Present in the outer mitochondrial membrane proteome 6 (Tc00.1047053508461.10) in Trypanosoma cruzi

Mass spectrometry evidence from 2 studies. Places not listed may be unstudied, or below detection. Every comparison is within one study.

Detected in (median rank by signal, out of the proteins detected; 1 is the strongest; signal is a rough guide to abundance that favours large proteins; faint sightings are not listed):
* cultured cells: no. 750 of 1900 (1 study)
* amastigotes: no. 2200 of 4700 (1 study)
* epimastigotes: no. 4200 of 7500 (1 study)